== HNRNPUL1 (Heterogeneous nuclear ribonucleoprotein U like 1), Chlorocebus sabaeus ==

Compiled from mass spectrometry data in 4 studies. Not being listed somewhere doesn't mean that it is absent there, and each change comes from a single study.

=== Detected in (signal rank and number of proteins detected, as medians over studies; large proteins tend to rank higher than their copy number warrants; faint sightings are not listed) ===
COS-7 cells [#760 of 7900 (1 study)]
Vero E6 cells (Chlorocebus sabaeus with Severe acute respiratory syndrome coronavirus 2) [#600 of 4400 (3 studies, 320 to 2500)]
Vero E6 cells [#1300 of 5100 (2 studies, 140 to 2500)]